**Polar metabolites of a Bacillus subtilis mneP mneS mutant grown in LB, positive mode**

MneP and MneS are the two main manganese efflux transporters of Bacillus subtilis, and cells lacking both accumulate manganese and are sensitive to it. These mutant cells were grown in LB without added manganese. Their metabolites were extracted in cold acetonitrile, methanol and water and analysed by hydrophilic-interaction LC-MS.

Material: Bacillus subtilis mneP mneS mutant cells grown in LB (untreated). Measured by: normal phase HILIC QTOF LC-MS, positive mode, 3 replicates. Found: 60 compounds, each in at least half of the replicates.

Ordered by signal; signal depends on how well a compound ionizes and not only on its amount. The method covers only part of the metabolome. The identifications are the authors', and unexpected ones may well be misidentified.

Leucine
Phenylalanine
Hypoxanthine
Proline
Lysine
Methionine
Urea
Valine
Histidine
Arginine
Ornithine
Tyrosine
Homoserine
Threonine
Tryptophan
Guanine
Nicotinic acid
GABA
Imidazole acetaldehyde
O-Acetylhomoserine
Aspartic acid
Pyrrole-2-carboxylic acid
2,6-Diaminopimelic acid
Adenine
Acetylornithine
Galactosylglycerol
N6-Acetyllysine
NAD+
Citrulline
N-Succinyl-2,6-diaminopimelic acid
N-Formylmethionine
Saccharopine
N-Acetylglucosamine
N-Acetylglucosamine phosphate
N-Formylkynurenine
Methionine sulfoxide
Mannosylglycerate
Erythrose 4-phosphate
Propanoyl phosphate
Serine
Glyoxylic acid
Guanosine
Methylhistidine
ATP
D-glycero-D-manno-heptose 7-phosphate
4'-Phosphopantothenic acid
dGTP
Anthranilic acid
Ribose 5-phosphate
Glucosamine 6-phosphate
Glutathione disulfide
S-Adenosylmethionine
Methylglyoxal
Dimethylmalic acid
5'-Methylthioadenosine
Glutathione
cAMP
N-Acetylglutamate 5-semialdehyde
Fucose 1-phosphate
Fumaric acid

Leucine and phenylalanine account for most of the signal, followed by other amino acids, hypoxanthine and urea. Intensities reflect ionisation efficiency as much as amount, so they rank compounds only loosely.